Saccharomyces cerevisiae ATG41 (Autophagy-related protein 41)

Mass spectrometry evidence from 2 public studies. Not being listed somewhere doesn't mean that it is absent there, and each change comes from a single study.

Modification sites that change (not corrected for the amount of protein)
• S2 phosphorylation (Q12048): nitrogen starvation vs exponential growth, wild type, in Saccharomyces cerevisiae wild-type cells grown in synthetic dextrose complete medium: 16x higher (n=6)
• S20 phosphorylation (Q12048): nitrogen starvation vs exponential growth, wild type, in Saccharomyces cerevisiae wild-type cells grown in synthetic dextrose complete medium: 2.5x higher (n=6)
• S3 phosphorylation (Q12048): rim15 deletion vs wild type, both treated with rapamycin for 1 h, in Saccharomyces cerevisiae cells grown in synthetic dextrose complete medium: 14x higher (n=3)
• S3 phosphorylation (Q12048): nitrogen starvation vs exponential growth, wild type, in Saccharomyces cerevisiae wild-type cells grown in synthetic dextrose complete medium: 11x higher (n=6)
• S6 phosphorylation (Q12048): rim15 deletion vs wild type, both treated with rapamycin for 1 h, in Saccharomyces cerevisiae cells grown in synthetic dextrose complete medium: 12x higher (n=3)
• S6 phosphorylation (Q12048): nitrogen starvation vs exponential growth, wild type, in Saccharomyces cerevisiae wild-type cells grown in synthetic dextrose complete medium: 15x higher (n=6)
• S7 phosphorylation (Q12048): nitrogen starvation vs exponential growth, wild type, in Saccharomyces cerevisiae wild-type cells grown in synthetic dextrose complete medium: 9.7x higher (n=6)